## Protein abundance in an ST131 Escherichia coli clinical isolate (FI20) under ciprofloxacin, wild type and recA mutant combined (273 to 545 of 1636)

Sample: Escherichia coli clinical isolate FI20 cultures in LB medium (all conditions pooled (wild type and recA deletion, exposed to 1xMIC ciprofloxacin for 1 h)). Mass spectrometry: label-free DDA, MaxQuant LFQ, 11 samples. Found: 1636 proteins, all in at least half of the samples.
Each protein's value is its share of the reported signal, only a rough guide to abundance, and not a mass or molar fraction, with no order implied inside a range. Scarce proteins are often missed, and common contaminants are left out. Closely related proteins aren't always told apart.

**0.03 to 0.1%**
acnB
alaS
argS
aroC
arsC
asd
atpB
atpF
bamA
bamD
btsT
cspA
csrA
cyaY
cysK
cysS
dacA
dcrB
deoA
der
dhaL
ECFI20_01111, hypothetical protein
ECFI20_01622, Vitamin B12 import system permease protein BtuC
elbB
emrR
erpA
fabA
FAZ83_00035
FAZ83_00715
FAZ83_00875
FAZ83_01265
FAZ83_01445
FAZ83_02015
FAZ83_02245
FAZ83_02400
FAZ83_02475
FAZ83_03200
FAZ83_03245
FAZ83_03295
FAZ83_04330
FAZ83_04395
FAZ83_04595
FAZ83_04735
FAZ83_04755
FAZ83_05055
FAZ83_05260
FAZ83_05485
FAZ83_06020
FAZ83_06165
FAZ83_06205
FAZ83_06610
FAZ83_06800
FAZ83_08235
FAZ83_08310
FAZ83_09705
FAZ83_10045
FAZ83_10835
FAZ83_10915
FAZ83_11120
FAZ83_11125
FAZ83_11780
FAZ83_11785
FAZ83_12020
FAZ83_12365
FAZ83_12400
FAZ83_14545
FAZ83_14980
FAZ83_15400
FAZ83_16000
FAZ83_16065
FAZ83_16505
FAZ83_16595
FAZ83_16740
FAZ83_16750
FAZ83_19340
FAZ83_19380
FAZ83_20160
FAZ83_20435
FAZ83_21835
FAZ83_23450
FAZ83_23545
fdnG
fkpB
fnr
folD
frdA
ftsH
fur
galF
gcvP
glmU
glnQ
glnS
gloA
glyQ
grxC
gshB
gstA
guaA
guaB
guaC
gyrA
gyrB
hemB
hemC
hemL
hemX
hflC
hflK
hinT
hisS
hldE
hscA
hslV
ileS
ilvE
kdsB
kdsC
lamB
ldhA
ldtB
lepA
leuS
lipA
lolA
lptB
lpxA
map
mdoG
mdoH
metQ
mlaB
moaB
modA
nadE
nagB
nikA
nrdA
nuoC
nuoF
nusA
oppA
oxyR
panC
panD
pdxJ
pepA
pepQ
pfkA
pheT
potD
ppiA
ppsA
prfC
proQ
rbfA
rcsB
rfbA
rfbB
rfbD
rhlB
rimM
rimO
rlmI
rpiA
rpmH
rpsL
rraA
rsfS
rsmA
rsmC
sdaA
sdhA
secA
slp
slyA
sodA
speA
speD
srmB
sucD
surA
tdcB
tdcD
tdcG
tgt
tnaA
tolB
treB
treC
trxA
tyrS
ucpA
uspA
valS
xthA
yceD
ydcY
ydfG
ydfZ
yeiP
ygfZ
ygiW
yraP
zwf

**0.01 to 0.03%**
bioD
clpA
cpdB
cpxR
cydD
dacC
dsbA
FAZ83_00810
FAZ83_01350
FAZ83_02135
FAZ83_02195
FAZ83_06705
FAZ83_07480
FAZ83_08375
FAZ83_09865
FAZ83_12425
FAZ83_12785
FAZ83_13085
FAZ83_14110
FAZ83_18435
FAZ83_19355
FAZ83_19360
FAZ83_19950
FAZ83_21130
FAZ83_23155
FAZ83_24170
FAZ83_24175
fdhE
ftsY
gcvT
gltA
hybO
lexA
lpxD
lrp
malQ
menB
metJ
mglB
mnmE
mpl
mtlD
nrdR
ompW
ompX
pdxH
pepB
pepE
pepN
phoP
prmA
prmB
ptsG
ptsN
purU
pyrF
rbsK
rihA
rluB
sdhB
sdhE
selD
speE
thyA
trmJ
uspD
wrbA
zapA